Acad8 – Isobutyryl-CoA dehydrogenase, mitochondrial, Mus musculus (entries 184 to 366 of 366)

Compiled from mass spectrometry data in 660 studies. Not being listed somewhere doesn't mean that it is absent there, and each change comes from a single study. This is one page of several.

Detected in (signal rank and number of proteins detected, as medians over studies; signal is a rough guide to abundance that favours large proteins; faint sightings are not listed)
nucleus pulposus | #2300 of 4300 (1 study)
frontal cortex | #2600 of 5400 (2 studies, 2200 to 3000)
liver sinusoidal endothelial cells | #2900 of 6500 (1 study)
Neuro-2a cells | #3100 of 7200 (2 studies)
Hepa 1-6 cells | #2800 of 6100 (2 studies, 2500 to 3200)
BV-2 cells | #3100 of 7100 (2 studies, 2700 to 3400)
bEnd.3 cells | #2700 of 5300 (2 studies, 2400 to 3000)
kidney medullary cells | #2400 of 4200 (1 study)
naive CD4+ T cells | #2400 of 4200 (2 studies, 1900 to 3000)
somites | #3300 of 7500 (1 study)
blood progenitor cells | #3400 of 8300 (1 study)
head | #2900 of 5800 (1 study)
anterior presomitic mesoderm | #3300 of 7500 (1 study)
primary neurons | #3600 of 9200 (1 study)
embryonic stem cells | #2800 of 5300 (20 studies, middle half 2600 to 3300)
dentate gyrus granule cell layer | #2300 of 3700 (1 study)
spleen | #3500 of 8200 (6 studies, 2400 to 4400)
immortalized macrophages | #2700 of 4900 (1 study)
CD4+ T cells | #3300 of 7100 (6 studies, 2000 to 4100)
KPK cells | #2400 of 3700 (1 study)
cortical GFP-negative cells | #2700 of 4700 (1 study)
cortical cultures | #2500 of 4200 (1 study)
liver endothelial cells | #2500 of 4100 (1 study)
bone marrow | #3500 of 7600 (2 studies, 3300 to 3600)
embryo | #3000 of 5700 (1 study)
pancreatic cancer cells | #3400 of 7100 (1 study)
LM3 cells | #3000 of 5800 (1 study)
Th17 cells | #3100 of 6000 (1 study)
posterior presomitic mesoderm | #3400 of 7400 (1 study)
induced regulatory T cells | #2500 of 3800 (1 study)
pericytes | #2900 of 5000 (1 study)
Hoxb8-derived neutrophils | #2600 of 3900 (1 study)
fetal liver HSPCs | #2500 of 3800 (1 study)
cortical neurons (Mus musculus with West Nile virus) | #2900 of 4800 (1 study)
lymph node T cells | #3500 of 7000 (1 study)
iKras PDAC cells | #3000 of 5100 (1 study)
thymus | #3700 of 7900 (2 studies, 3200 to 4300)
MEF cells | #3000 of 5100 (1 study)
MH22a cells | #3400 of 6300 (1 study)
Hoxb8 progenitor cells | #2900 of 4800 (1 study)
blastocyst | #3100 of 5200 (2 studies, 2600 to 3500)
bone marrow inflammatory monocytes | #3500 of 6700 (1 study)
spermatocytes | #3600 of 7000 (1 study)
bone marrow neutrophils | #2900 of 4200 (1 study)
alveolar macrophages | #2800 of 4000 (1 study)
gastruloids | #3200 of 5000 (1 study)
Th2 cells | #3900 of 7200 (1 study)
spermatogonia | #3900 of 7300 (1 study)
Ba/F3 cells | #3200 of 4900 (1 study)
small cell lung cancer cells | #3600 of 5700 (1 study)
blood myeloid cells | #3800 of 6000 (1 study)
CGR8 cells | #3900 of 6000 (1 study)
CD8+ T cells | #4200 of 6900 (8 studies, middle half 3600 to 4400)
forearm bone | #4100 of 6400 (1 study)
round spermatids | #4400 of 7000 (1 study)
pelvis | #4100 of 6100 (1 study)
mini-oocytes | #4200 of 6000 (1 study)
femur | #4300 of 6200 (1 study)
cytotoxic T cells | #4600 of 6700 (2 studies, 4400 to 4700)
ML-1 cells | #4700 of 7000 (1 study)

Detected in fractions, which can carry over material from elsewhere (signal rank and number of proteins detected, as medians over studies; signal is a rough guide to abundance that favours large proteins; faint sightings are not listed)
retina photoreceptor segments, photoreceptor segments | #230 of 3000 (1 study)
kidney tubular epithelial cells, mitochondria | #170 of 1400 (1 study)
heart, decellularized extracellular matrix | #260 of 2600 (1 study)
kidney, mitochondria | #180 of 1100 (2 studies, 160 to 210)
retina outer nuclear layer, outer nuclear layer | #320 of 3200 (1 study)
liver, mitochondria | #260 of 1900 (6 studies, 240 to 580)
skeletal muscle, mitochondria | #180 of 800 (2 studies, 120 to 240)
brown adipose tissue, mitochondria | #220 of 1100 (7 studies, 160 to 300)
liver, cytoplasm | #560 of 6600 (1 study)
heart, mitochondria | #230 of 1100 (8 studies, middle half 220 to 260)
heart, membranes | #500 of 4900 (1 study)
heart left ventricle, soluble fraction | #440 of 3800 (1 study)
brown adipocytes, mitochondria | #420 of 3200 (1 study)
kidney, extracted fraction | #420 of 2300 (1 study)
bone marrow, membranes | #1000 of 8500 (1 study)
liver, membranes | #690 of 3500 (1 study)
brain, mitochondria | #660 of 2700 (2 studies, 650 to 670)
brain microvessels, microvascular fragments | #1200 of 9100 (1 study)
primary hepatocytes, insoluble fraction | #630 of 2200 (1 study)
retina, membranes | #930 of 4200 (1 study)
kidney, nuclear extract | #1400 of 7200 (1 study)
liver, nuclear extract | #1400 of 6500 (1 study)
primary myoblasts, cytoplasm | #1100 of 3800 (1 study)
hippocampus, synaptosomes | #1300 of 5000 (3 studies, 1000 to 1700)
gastrocnemius muscle, soluble fraction | #1200 of 4300 (1 study)
cerebral cortex, synaptosomes | #1300 of 4800 (1 study)
cerebral cortex, synaptoneurosomes | #1900 of 8600 (1 study)
small intestinal epithelial cells, membranes | #1600 of 6400 (1 study)
striatum, synaptosomes | #2100 of 7800 (1 study)

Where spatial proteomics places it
mitochondrion | cortical neurons, kidney, liver, tibialis anterior muscle, E14TG2a cells

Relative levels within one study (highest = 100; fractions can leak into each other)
kidney mitochondria 100, liver mitochondria 58, brown adipose tissue mitochondria 51, heart mitochondria 34
kidney 100, liver 77, brain 36
kidney 100, lung 10, thymus 1, spleen 1
kidney 100, liver 82, brain 44
kidney 100, heart 100, stomach 75, skeletal muscle 49, down to bone marrow 10
sciatic nerve 100, dorsal root ganglion 43, dorsal spinal cord 37, paw skin 25
septum 100, cerebellum 87, olfactory bulb 60, hippocampus 59, down to frontal cortex 42
fractions of 4T1 cells: blebbisomes 100, 2800 g pellet 57, motile vesicles 42, large extracellular vesicles 17, down to small extracellular vesicles 3

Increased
mouse Ba/F3 cells expressing FLT3-ITD with the insertion in the juxtamembrane domain | quizartinib (24 h) vs untreated | 1.9× (n=4)
brain of C57BL/6J mice | 4 weeks vs 1 week of age | 1.9× (n=9)
brown adipose tissue of mice | 12 weeks high-fat diet vs chow diet, in wild type | 1.3× (n=4)
cerebellar synaptosomes of postnatal day 14 mice | Cstb knockout vs wild type | 1.6× (n=5)
mouse embryonic fibroblasts and early iPSC colonies during reprogramming with Yamanaka factors | CYLD-deficient vs wild-type, day 3 of reprogramming | 1.8× (n=3)
mouse embryonic fibroblasts and early iPSC colonies during reprogramming with Yamanaka factors | CYLD-deficient vs wild-type, day 4 of reprogramming | 1.5× (n=3)
immortalized mouse embryonic fibroblasts | Clpp knockout plus Lonp1 knockdown vs control | quantified only in CLPP KO + LONP1 KD (n=3)
immortalized mouse embryonic fibroblasts | Lonp1 siRNA knockdown vs non-targeting siRNA, both in Clpp knockout cells | quantified only in CLPP KO + LONP1 KD (n=3)
epididymal visceral white adipose tissue of mice | 4 weeks high-fat diet then 4 weeks chow vs 8 weeks regular chow | 2× (n=5)
gastrocnemius muscle of adult male mice | COX10 knockout vs wild type | 1.6× (n=3)
immortalised bone marrow-derived macrophages (iBMDM) from mice, control sgRNA | LPS (12 h) vs untreated | quantified only in WT LPS 12 h (n=4)
kidney of C57BL/6J mice | 4 weeks vs 1 week of age | 2.8× (n=10)
liver of C57BL/6J mice | 4 weeks vs 1 week of age | 1.9× (n=10)
quiescent primary lung fibroblasts from mice, grown to confluence in culture | 32 °C vs 37 °C, both in 350 mOsm/l medium | 1.5× (n=2)
allograft tumors of mouse melanoma cells grown in C57BL/6 mice | Ndufs4 knockout vs non-targeting control | 1.9× (n=4)
primary hepatocytes isolated from liver of adult male C57BL/6NTac mice and 2D-cultured vs liver of adult male C57BL/6NTac mice | 24 h 2D culture of primary hepatocytes vs whole liver | 2.4× (n=8)
prostate tissue of mice | hormone pellet (8 weeks) vs untreated | 1.8× (n=7)
subcutaneous white adipose tissue of male C57BL/6J mice | cold (5 °C) vs thermoneutral (30 °C), 3 weeks | 2.4× (n=5)
testes of adult mice | Mov10l1 conditional knockout vs littermate control | 1.8× (n=5)

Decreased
3T3-L1 adipocytes differentiated in culture | Lactobacillus reuteri lysate vs untreated, day 8 of differentiation | 2.4× (n=4)
bone marrow-derived macrophages from mice | LPS (24 h) vs untreated, wild type | 2.7× (n=3)
bone marrow-derived macrophages from mice | LPS (48 h) vs untreated, wild type | 2.7× (n=3)
brown adipose tissue of adult mice | germline Ucp1 knockout vs wild type | 1.6× (n=8)
interscapular brown adipose tissue of mice | high-fat diet vs normal chow diet | 1.4× (n=4)
mouse C2C12 myoblast cells | Psme3 siRNA vs control luciferase siRNA | 1.7× (n=2)
primary CD4+ T cells from mice transduced with a Foxk1 vector vs primary CD4+ T cells from mice transduced with an empty vector | FOXK1 overexpression vs empty vector, both activated with CD3/CD28 for 48 h | 1.5× (n=4)
CD8 T cells from spleen of mice | Ant2 knockout vs wild type | 1.7× (n=5)
activated OT-1 CD8 T cells expanded in culture from mouse lymph nodes, fixed and sorted by cell cycle phase | late G1 (high phospho-Rb) vs G0/early G1 (low phospho-Rb) | 1.6× (n=3)
CD8+ T cells from wild-type mice | CD3/CD28 stimulation for 48 h vs not stimulated, Foxk1 knockout | 1.8× (n=4)
EpCAM+ colonic epithelial cells sorted from distal colon of C57BL/6 mice | wild-type C. rodentium-attached cells (6 dpi) vs uninfected | 2× (n=3)
EpCAM+ colonic epithelial cells sorted from distal colon of C57BL/6 mice | CRM12 C. rodentium-attached cells (6 dpi) vs uninfected | 1.7× (n=3)
in vitro activated cytotoxic T lymphocytes from mouse, maintained in IL-2 | Usp30 knockout vs wild type, both restimulated with anti-CD3 for 4.5 h | 2.9× (n=4)
in vitro activated cytotoxic T lymphocytes from mouse, maintained in IL-2 | Usp30 knockout vs wild type, both restimulated with anti-CD3 for 4.5 h plus cycloheximide | 5.1× (n=4)
mouse embryonic stem cells (E14TG2a) differentiated towards epiblast-like cells | 48 h of epiblast-like cell induction vs untreated | 1.6× (n=4)
ZFP143-FKBP knock-in E14 mouse embryonic stem cells | dTAG-V1 (24 h) vs DMSO | 2.2× (n=4)
heart tissue of mice | heterozygous Chchd10 mutant knock-in vs wild type | 1.3× (n=4)
Percoll-purified mitochondria from hearts of mice | Tfam knockout vs control | 1.8× (n=2)
Percoll-purified mitochondria from hearts of mice | Mterf4 knockout vs control | 1.9× (n=4)
Percoll-purified mitochondria from hearts of mice | Lrpprc knockout vs control | 1.6× (n=3)
hearts of mice | AAV wild-type Rbm20 vs PBS, in wild-type mice | 1.4× (n=4)
hearts of mice | Rbm20-R636Q homozygous (DCM) vs wild type, both given PBS | 1.3× (n=4)
immortalized adult-derived mouse microglial (IMG) cells | LPS (24 h) vs untreated, in wild type cells | 2× (n=3)
immortalized adult-derived mouse microglial (IMG) cells | LPS (24 h) vs untreated, in Kdm5b knockout cells | 1.7× (n=3)
immortalized bone-marrow-derived macrophages from mice | Pam3CSK4 priming then transfected lipid IVa vs untreated | 4.8× (n=3)
immortalized mouse macrophages with CRISPR MARCKS knockout | LPS (24 h) vs untreated, in MARCKS knockout cells | 2× (n=3)
intestinal epithelial cells isolated from the colon of mice | wild-type Citrobacter rodentium infection vs uninfected | 1.5× (n=2)
kidney of adult mice | unilateral ureteral obstruction vs sham operation | 11× (n=5)
mitochondria isolated from liver of adult C3H/HeJ mice | DEN-induced tumor vs nontumor tissue of DEN-treated mice | 1.7× (n=9)
liver of male C57BL/6 mice | CCl4 vs olive oil control | 1.5× (n=3)
liver of LAP-tTA/tetO-MYC mice | MYC-driven hepatocellular carcinoma (MYC on) vs normal liver (MYC off) | 2.8× (n=9)
liver of mice | liver-specific Lonp1 knockout vs wild type | 1.8× (n=3)
cultured primary mouse mast cells | IL-4 vs untreated | 5.4× (n=4)
cultured primary mouse mast cells | IgE and IL-4 vs untreated | 2.9× (n=4)
cultured primary mouse mast cells | IL-4 and IL-33 vs untreated | 2.3× (n=4)
cultured primary mouse mast cells | IgE, IL-4 and IL-33 vs untreated | 1.9× (n=4)
right ventricle of mice | Pkp2 conditional knockout vs control | 1.6× (n=5)
right ventricle of adult mice | high-fat diet, L-NAME and chronic hypoxia vs standard chow diet | 1.6× (n=4)
visceral white adipose tissue of adult male C57BL/6 mice | high-fat diet vs control diet | 1.7× (n=6)
visceral white adipose tissue of adult male C57BL/6 mice | high-fat diet in low responders vs control diet | 1.6× (n=6)

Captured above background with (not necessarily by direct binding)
APEX2 proximity-labelling streptavidin pull-downs from mouse C2C12 myoblasts | Twinkle-K320E-APEX2 vs empty vector | quantified only in K320E-APEX2 (n=3)
BiCAP GFP-trap pull-downs of FAM134B1-Venus fragment complexes from C2C12 myotubes | FAM134B1/FAM134B2 complex pull-down vs uninduced control | 2.6× (n=4)
streptavidin pull-downs of biotin-tetrazine clicked proteins from mouse DC2.4 dendritic cells | 10 µM sterculic acid vs vehicle, no LPS | 2.6× (n=3)
streptavidin pull-downs of biotin-tetrazine clicked proteins from mouse DC2.4 dendritic cells | 10 µM sterculic acid vs vehicle, both after 100 ng/mL LPS for 24 h | 2.7× (n=3)
nuclear extracts of mouse embryonic stem cells incubated with beads | Klf2 pull-down vs control pull-down | quantified only in Klf2 pull-down (n=2, technical repeats)
chromatin immunoprecipitates from formaldehyde-crosslinked lung of C57BL/6N mice | CLOCK pull-down vs IgG control, ZT7 | quantified only in CLOCK ZT7 (n=3)
antibody-guided proximity-labeling pull-downs from mouse RAW264.7 macrophage cells | SSBP1 antibody vs PABPC1 antibody | 3.3× (n=3)

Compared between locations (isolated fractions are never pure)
extracellular vesicles from mouse 4T1 breast cancer cells | MoVes vs small EVs | 17× higher (n=3)
extracellular vesicles from mouse 4T1 breast cancer cells | MoVes vs large EVs | 2.1× higher (n=3)
Mus musculus | isolated brain endothelial cells vs full brain tissue | 7.2× higher (n=4)
Mus musculus synaptic membranes | cerebellum vs hippocampus, males | 1.7× higher (n=4)
Mus musculus | cerebellum vs frontal cortex | 2× higher (n=8)
Mus musculus mitochondria | heart vs skeletal muscle mitochondria, fed | 2.5× lower (n=5)
Mus musculus | kidney vs brain | 2.8× higher (n=2)
Mus musculus | kidney vs brain | 2.2× higher (n=2)
heart tissue of mice | left atrium vs left ventricle | 1.8× lower (n=3)
Mus musculus mitochondria | liver vs heart | 1.7× higher (n=5)
Mus musculus | liver vs brain | 2.2× higher (n=2)
Mus musculus | liver vs brain | 1.9× higher (n=2)
Mus musculus | lung vs kidney | 9.9× lower (n=3)
Mus musculus nuclear extract | lung vs liver, ZT7 | 1.8× lower (n=3)
Mus musculus nuclear extract | lung vs liver, ZT10 | 5× lower (n=3)
Mus musculus | mesangial cells vs endothelial cells | 1.6× higher (n=5)
Mus musculus | pDC vs cDC1 | 2.1× higher (n=4)
Mus musculus | outer nuclear layer vs photoreceptor segments, in control mice | 1.7× lower (n=6)
heart tissue of mice | right atrium vs right ventricle | 1.8× lower (n=3)